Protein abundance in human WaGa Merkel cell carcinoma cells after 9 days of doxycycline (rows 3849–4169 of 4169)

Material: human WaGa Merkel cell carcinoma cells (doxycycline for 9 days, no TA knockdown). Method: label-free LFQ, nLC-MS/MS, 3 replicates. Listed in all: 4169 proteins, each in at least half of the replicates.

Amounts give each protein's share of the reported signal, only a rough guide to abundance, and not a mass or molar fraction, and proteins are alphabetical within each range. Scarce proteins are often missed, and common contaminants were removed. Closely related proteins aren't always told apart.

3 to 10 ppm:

| symbol | description |
| --- | --- |
| ACAD10 | Acyl-CoA dehydrogenase family member 10 |
| ACTR1B | Beta-centractin |
| AFTPH | Aftiphilin |
| AGTPBP1 | Cytosolic carboxypeptidase 1 |
| ALG2 | Alpha-1,3/1,6-mannosyltransferase ALG2 |
| ALK | ALK tyrosine kinase receptor |
| ALKBH5 | RNA demethylase ALKBH5 |
| ANAPC4 | Anaphase-promoting complex subunit 4 |
| ANO8 | Anoctamin-8 |
| AP1G2 | AP-1 complex subunit gamma-like 2 |
| AP3S2 | AP-3 complex subunit sigma-2 |
| AP4B1 | AP-4 complex subunit beta-1 |
| AP5B1 | AP-5 complex subunit beta-1 |
| APTX | Aprataxin |
| ARFGEF3 | Brefeldin A-inhibited guanine nucleotide-exchange protein 3 |
| ARHGAP17 | Rho GTPase-activating protein 17 |
| ASAP1 | Arf-GAP with SH3 domain, ANK repeat and PH domain-containing protein 1 |
| ASPM | Abnormal spindle-like microcephaly-associated protein |
| ATP2B1 | Plasma membrane calcium-transporting ATPase 1 |
| ATRN | Attractin |
| ATXN1L | Ataxin-1-like |
| BMP7 | Bone morphogenetic protein 7 |
| BNIP1 | Vesicle transport protein SEC20 |
| BOD1/BOD1L2 | Biorientation of chromosomes in cell division protein 1 |
| BPGM | Bisphosphoglycerate mutase |
| BRD7 | Bromodomain-containing protein 7 |
| BUB1B | Mitotic checkpoint serine/threonine-protein kinase BUB1 beta |
| C3 | Complement C3 |
| CACTIN | Splicing factor Cactin |
| CADM3 | Cell adhesion molecule 3 |
| CALB2 | Calretinin |
| CASP6 | Caspase-6 |
| CCDC85C | Coiled-coil domain-containing protein 85C |
| CCDC88C | Protein Daple |
| CCNB1 | G2/mitotic-specific cyclin-B1 |
| CD151 | CD151 antigen |
| CD320 | CD320 antigen |
| CDH3 | Cadherin-3 |
| CDT1 | DNA replication factor Cdt1 |
| CELF3 | CUGBP Elav-like family member 3 |
| CHUK | Inhibitor of nuclear factor kappa-B kinase subunit alpha |
| CLIP1 | CAP-Gly domain-containing linker protein 1 |
| CNPY4 | Protein canopy homolog 4 |
| CORO2B | Coronin-2B |
| CPLX2 | Complexin-2 |
| CRELD1 | Protein disulfide isomerase CRELD1 |
| CTNND2 | Catenin delta-2 |
| CTSF | Cathepsin F |
| CXXC1 | CXXC-type zinc finger protein 1 |
| DCAF11 | DDB1- and CUL4-associated factor 11 |
| DCAF12L1 | DDB1- and CUL4-associated factor 12-like protein 1 |
| DCTN5 | Dynactin subunit 5 |
| DCX | Neuronal migration protein doublecortin |
| DFFB | DNA fragmentation factor subunit beta |
| DHX34 | Probable ATP-dependent RNA helicase DHX34 |
| DHX35 | Probable ATP-dependent RNA helicase DHX35 |
| DNAAF5 | Dynein axonemal assembly factor 5 |
| DNAJB12 | DnaJ homolog subfamily B member 12 |
| DNAJB6 | DnaJ homolog subfamily B member 6 |
| DOP1A | Protein DOP1A |
| DOP1B | Protein DOP1B |
| DPP10 | Inactive dipeptidyl peptidase 10 |
| DTWD1 | tRNA-uridine aminocarboxypropyltransferase 1 |
| DYNC2H1 | Cytoplasmic dynein 2 heavy chain 1 |
| EFNB1 | Ephrin-B1 |
| EHHADH | Peroxisomal bifunctional enzyme |
| EPN2 | Epsin-2 |
| ERLEC1 | Endoplasmic reticulum lectin 1 |
| ESF1 | ESF1 homolog |
| EVL | Ena/VASP-like protein |
| F8A1 | 40-kDa huntingtin-associated protein |
| FBXL18 | F-box/LRR-repeat protein 18 |
| FNDC3A | Fibronectin type-III domain-containing protein 3A |
| FSD1L | FSD1-like protein |
| GCC2 | GRIP and coiled-coil domain-containing protein 2 |
| GDPGP1 | GDP-D-glucose phosphorylase 1 |
| GGPS1 | Geranylgeranyl pyrophosphate synthase |
| GINS3 | DNA replication complex GINS protein PSF3 |
| GLB1L2 | Beta-galactosidase-1-like protein 2 |
| GLCE | D-glucuronyl C5-epimerase |
| GMEB1 | Glucocorticoid modulatory element-binding protein 1 |
| GNAI1 | Guanine nucleotide-binding protein G(i) subunit alpha-1 |
| GTF2H3 | General transcription factor IIH subunit 3 |
| GTPBP6 | Putative GTP-binding protein 6 |
| HEPACAM2 | HEPACAM family member 2 |
| HERC1 | Probable E3 ubiquitin-protein ligase HERC1 |
| HOMEZ | Homeobox and leucine zipper protein Homez |
| HS2ST1 | Heparan sulfate 2-O-sulfotransferase 1 |
| ITPRIP | Inositol 1,4,5-trisphosphate receptor-interacting protein |
| KIAA1217 | Sickle tail protein homolog |
| KLHL22 | Kelch-like protein 22 |
| KTI12 | Protein KTI12 homolog |
| LDAH | Lipid droplet-associated hydrolase |
| LONP2 | Lon protease homolog 2, peroxisomal |
| LRCH3 | DISP complex protein LRCH3 |
| LRP8 | Low-density lipoprotein receptor-related protein 8 |
| LRRC14 | Leucine-rich repeat-containing protein 14 |
| LRRC42 | Leucine-rich repeat-containing protein 42 |
| LRRC8A | Volume-regulated anion channel subunit LRRC8A |
| MAD2L1 | Mitotic spindle assembly checkpoint protein MAD2A |
| MAD2L2 | Mitotic spindle assembly checkpoint protein MAD2B |
| MAPK8/MAPK10 | Mitogen-activated protein kinase 8 |
| MB | Myoglobin |
| MBLAC2 | Acyl-coenzyme A thioesterase MBLAC2 |
| MBOAT2 | Membrane-bound glycerophospholipid O-acyltransferase 2 |
| MCF2L | Guanine nucleotide exchange factor DBS |
| MCUR1 | Mitochondrial calcium uniporter regulator 1 |
| MECR | Enoyl-[acyl-carrier-protein] reductase, mitochondrial |
| MED13 | Mediator of RNA polymerase II transcription subunit 13 |
| MED6 | Mediator of RNA polymerase II transcription subunit 6 |
| MGAT5 | Alpha-1,6-mannosylglycoprotein 6-beta-N-acetylglucosaminyltransferase A |
| MOCS3 | Adenylyltransferase and sulfurtransferase MOCS3 |
| NAA16 | N-alpha-acetyltransferase 16, NatA auxiliary subunit |
| NAA30 | N-alpha-acetyltransferase 30 |
| NAV2 | Neuron navigator 2 |
| NAXD | ATP-dependent (S)-NAD(P)H-hydrate dehydratase |
| NEGR1 | Neuronal growth regulator 1 |
| NF2 | Merlin |
| NFXL1 | NF-X1-type zinc finger protein NFXL1 |
| NIP7 | 60S ribosome subunit biogenesis protein NIP7 homolog |
| NLRX1 | NLR family member X1 |
| NOL10 | Nucleolar protein 10 |
| NPTX2 | Neuronal pentraxin-2 |
| NR2C2 | Nuclear receptor subfamily 2 group C member 2 |
| NSA2 | Ribosome biogenesis protein NSA2 homolog |
| NSMCE3 | Non-structural maintenance of chromosomes element 3 homolog |
| NSUN5 | 28S rRNA (cytosine-C(5))-methyltransferase |
| NUB1 | NEDD8 ultimate buster 1 |
| NUDT15 | Nucleotide triphosphate diphosphatase NUDT15 |
| NYAP2 | Neuronal tyrosine-phosphorylated phosphoinositide-3-kinase adapter 2 |
| OS9 | Protein OS-9 |
| OSBPL5 | Oxysterol-binding protein-related protein 5 |
| PAWR | PRKC apoptosis WT1 regulator protein |
| PBXIP1 | Pre-B-cell leukemia transcription factor-interacting protein 1 |
| PCGF6 | Polycomb group RING finger protein 6 |
| PCMTD2 | Protein-L-isoaspartate O-methyltransferase domain-containing protein 2 |
| PDZD11 | PDZ domain-containing protein 11 |
| PGM5 | Phosphoglucomutase-like protein 5 |
| PHLDB3 | Pleckstrin homology-like domain family B member 3 |
| PMS1 | PMS1 protein homolog 1 |
| POLR1F | DNA-directed RNA polymerase I subunit RPA43 |
| POLR3D | DNA-directed RNA polymerase III subunit RPC4 |
| POMK | Protein O-mannose kinase |
| POMT1 | Protein O-mannosyl-transferase 1 |
| PPP1R12C | Protein phosphatase 1 regulatory subunit 12C |
| PRDM2 | PR domain zinc finger protein 2 |
| PSEN1/PSEN2 | Presenilin-1 |
| PTER | N-acetyltaurine hydrolase |
| RAB4A | Ras-related protein Rab-4A |
| RABGAP1L | Rab GTPase-activating protein 1-like |
| RAD51C | DNA repair protein RAD51 homolog 3 |
| RAD9A | Cell cycle checkpoint control protein RAD9A |
| RAI14 | Ankycorbin |
| RALGAPA2 | Ral GTPase-activating protein subunit alpha-2 |
| RASSF5 | Ras association domain-containing protein 5 |
| RB1CC1 | RB1-inducible coiled-coil protein 1 |
| RBM19 | Probable RNA-binding protein 19 |
| REC8 | Meiotic recombination protein REC8 homolog |
| RINT1 | RAD50-interacting protein 1 |
| RIOX2 | Ribosomal oxygenase 2 |
| RMI1 | RecQ-mediated genome instability protein 1 |
| RNF13 | E3 ubiquitin-protein ligase RNF13 |
| RNF7 | RING-box protein 2 |
| RP2 | Protein XRP2 |
| RPAP1 | RNA polymerase II-associated protein 1 |
| RPP14 | Ribonuclease P protein subunit p14 |
| RREB1 | Ras-responsive element-binding protein 1 |
| RSU1 | Ras suppressor protein 1 |
| RTN4RL2 | Reticulon-4 receptor-like 2 |
| RUNDC1 | RUN domain-containing protein 1 |
| SBF1 | Myotubularin-related protein 5 |
| SBF2 | Myotubularin-related protein 13 |
| SDE2 | Splicing regulator SDE2 |
| SELENOT | Thioredoxin reductase-like selenoprotein T |
| SETD2 | Histone-lysine N-methyltransferase SETD2 |
| SETMAR | Histone-lysine N-methyltransferase SETMAR |
| SEZ6L | Seizure 6-like protein |
| SHC1 | SHC-transforming protein 1 |
| SHOC2 | Leucine-rich repeat protein SHOC-2 |
| SIN3B | Paired amphipathic helix protein Sin3b |
| SKIC3 | Superkiller complex protein 3 |
| SLC12A4/SLC12A6 | Solute carrier family 12 member 4 |
| SLC25A15 | Mitochondrial ornithine transporter 1 |
| SLC25A29 | Mitochondrial basic amino acids transporter |
| SLC25A52/SLC25A51 | Mitochondrial nicotinamide adenine dinucleotide transporter SLC25A52 |
| SLC38A2 | Sodium-coupled neutral amino acid symporter 2 |
| SLC39A10 | Zinc transporter ZIP10 |
| SMG7 | Nonsense-mediated mRNA decay factor SMG7 |
| SMUG1 | Single-strand selective monofunctional uracil DNA glycosylase |
| SNTB2 | Beta-2-syntrophin |
| SP3 | Transcription factor Sp3 |
| SRBD1 | S1 RNA-binding domain-containing protein 1 |
| SRCAP | Helicase SRCAP |
| SSNA1 | Microtubule nucleation factor SSNA1 |
| STAMBP | STAM-binding protein |
| STAT5B/STAT5A | Signal transducer and activator of transcription 5B |
| STC2 | Stanniocalcin-2 |
| SURF1 | Surfeit locus protein 1 |
| TACC3 | Transforming acidic coiled-coil-containing protein 3 |
| TAOK1 | Serine/threonine-protein kinase TAO1 |
| TARBP1 | tRNA (guanosine(18)-2'-O)-methyltransferase TARBP1 |
| TARS3 | Threonine--tRNA ligase 2, cytoplasmic |
| TBC1D10A | TBC1 domain family member 10A |
| TBC1D10B | TBC1 domain family member 10B |
| TESC | Calcineurin B homologous protein 3 |
| TEX264 | Testis-expressed protein 264 |
| TGFBR1 | TGF-beta receptor type-1 |
| TGFBRAP1 | Transforming growth factor-beta receptor-associated protein 1 |
| TIGAR | Fructose-2,6-bisphosphatase TIGAR |
| TIPIN | TIMELESS-interacting protein |
| TLK2 | Serine/threonine-protein kinase tousled-like 2 |
| TMEM165 | Putative divalent cation/proton antiporter TMEM165 |
| TMEM222 | Transmembrane protein 222 |
| TOM1L1 | TOM1-like protein 1 |
| TONSL | Tonsoku-like protein |
| TOP3B | DNA topoisomerase 3-beta-1 |
| TOR1AIP2 | Torsin-1A-interacting protein 2 |
| TRAF2 | TNF receptor-associated factor 2 |
| TRAFD1 | TRAF-type zinc finger domain-containing protein 1 |
| TRIO | Triple functional domain protein |
| TRIP10 | Cdc42-interacting protein 4 |
| TRMT61B | tRNA (adenine(58)-N(1))-methyltransferase, mitochondrial |
| TSSC4 | U5 small nuclear ribonucleoprotein TSSC4 |
| TTC21B | Tetratricopeptide repeat protein 21B |
| TUT4 | Terminal uridylyltransferase 4 |
| TUT7 | Terminal uridylyltransferase 7 |
| TXNDC16 | Thioredoxin domain-containing protein 16 |
| UAP1L1 | UDP-N-acetylhexosamine pyrophosphorylase-like protein 1 |
| UCKL1 | Uridine-cytidine kinase-like 1 |
| UFSP2 | Ufm1-specific protease 2 |
| USP19 | Ubiquitin carboxyl-terminal hydrolase 19 |
| USP24 | Ubiquitin carboxyl-terminal hydrolase 24 |
| UTP4 | U3 small nucleolar RNA-associated protein 4 homolog |
| VPS11 | Vacuolar protein sorting-associated protein 11 homolog |
| VPS37B | Vacuolar protein sorting-associated protein 37B |
| WDR20 | WD repeat-containing protein 20 |
| WDR37 | WD repeat-containing protein 37 |
| WDR75 | WD repeat-containing protein 75 |
| WDR76 | WD repeat-containing protein 76 |
| WDR89 | WD repeat-containing protein 89 |
| WEE1 | Wee1-like protein kinase |
| WIZ | Protein Wiz |
| XPNPEP3 | Xaa-Pro aminopeptidase 3 |
| XPO6 | Exportin-6 |
| XRCC4 | DNA repair protein XRCC4 |
| YEATS4 | YEATS domain-containing protein 4 |
| YIPF6 | Protein YIPF6 |
| ZFP91 | E3 ubiquitin-protein ligase ZFP91 |
| ZNF316 | Zinc finger protein 316 |
| ZNF428 | Zinc finger protein 428 |
| ZNF536 | Zinc finger protein 536 |
| ZNF574 | Zinc finger protein 574 |
| ZNF654 | Zinc finger protein 654 |
| ZNF664 | Zinc finger protein 664 |
| ZNG1A/ZNG1B/ZNG1E/… | Zinc-regulated GTPase metalloprotein activator 1A |
| ZYG11B | Protein zyg-11 homolog B |

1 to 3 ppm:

| gene name | name |
| --- | --- |
| ACTR8 | Actin-related protein 8 |
| AKAP11 | A-kinase anchor protein 11 |
| ARHGAP12 | Rho GTPase-activating protein 12 |
| ARL6 | ADP-ribosylation factor-like protein 6 |
| BABAM1 | BRISC and BRCA1-A complex member 1 |
| BAP1 | Ubiquitin carboxyl-terminal hydrolase BAP1 |
| BORCS6 | BLOC-1-related complex subunit 6 |
| CAMK1D | Calcium/calmodulin-dependent protein kinase type 1D |
| CDK5RAP1 | Mitochondrial tRNA methylthiotransferase CDK5RAP1 |
| CENPT | Centromere protein T |
| CRIPT | Cysteine-rich PDZ-binding protein |
| CXCR4 | C-X-C chemokine receptor type 4 |
| DCTN6 | Dynactin subunit 6 |
| FEM1B | Protein fem-1 homolog B |
| FHIP1B | FHF complex subunit HOOK-interacting protein 1B |
| FHL1 | Four and a half LIM domains protein 1 |
| GALNT2 | Polypeptide N-acetylgalactosaminyltransferase 2 |
| GFOD1 | Glucose-fructose oxidoreductase domain-containing protein 1 |
| GFOD2 | Glucose-fructose oxidoreductase domain-containing protein 2 |
| GHDC | GH3 domain-containing protein |
| GSDME | Gasdermin-E |
| HAUS3 | HAUS augmin-like complex subunit 3 |
| LAGE3 | EKC/KEOPS complex subunit LAGE3 |
| MAGED1 | Melanoma-associated antigen D1 |
| MGMT | Methylated-DNA--protein-cysteine methyltransferase |
| MTMR14 | Phosphatidylinositol-3,5-bisphosphate 3-phosphatase MTMR14 |
| MYO10 | Unconventional myosin-X |
| NCOA6 | Nuclear receptor coactivator 6 |
| NF1 | Neurofibromin |
| NPRL3 | GATOR1 complex protein NPRL3 |
| NRCAM | Neuronal cell adhesion molecule |
| NRP1 | Neuropilin-1 |
| NSD3 | Histone-lysine N-methyltransferase NSD3 |
| NUSAP1 | Nucleolar and spindle-associated protein 1 |
| OTUD4 | OTU domain-containing protein 4 |
| PATZ1 | POZ-, AT hook-, and zinc finger-containing protein 1 |
| PIK3CB | Phosphatidylinositol 4,5-bisphosphate 3-kinase catalytic subunit beta isoform |
| PKHD1L1 | Fibrocystin-L |
| PRKAR1B | cAMP-dependent protein kinase type I-beta regulatory subunit |
| QSOX1 | Sulfhydryl oxidase 1 |
| RBMXL1 | RNA binding motif protein, X-linked-like-1 |
| RBSN | Rabenosyn-5 |
| RLIG1 | RNA ligase 1 |
| RTN2 | Reticulon-2 |
| SCYL3 | Protein-associating with the carboxyl-terminal domain of ezrin |
| SERPINI1 | Neuroserpin |
| SIL1 | Nucleotide exchange factor SIL1 |
| SIRT3 | NAD-dependent protein deacetylase sirtuin-3, mitochondrial |
| SLIT1 | Slit homolog 1 protein |
| SNX14 | Sorting nexin-14 |
| SYN1 | Synapsin-1 |
| TATDN2 | 3'-5' RNA nuclease TATDN2 |
| TCEANC2 | Transcription elongation factor A N-terminal and central domain-containing protein 2 |
| THADA | tRNA (32-2'-O)-methyltransferase regulator THADA |
| TJP3 | Tight junction protein ZO-3 |
| TMEM168 | Transmembrane protein 168 |
| TSC22D1/TSC22D2 | TSC22 domain family protein 1 |
| TTK | Dual specificity protein kinase TTK |
| TUBGCP6 | Gamma-tubulin complex component 6 |
| UNK | RING finger protein unkempt homolog |
| YIPF5 | Protein YIPF5 |
| ZC3H13 | Zinc finger CCCH domain-containing protein 13 |
| ZMYND11 | Zinc finger MYND domain-containing protein 11 |
| ZNF286A/ZNF286B | Zinc finger protein 286A |
| ZNF787 | Zinc finger protein 787 |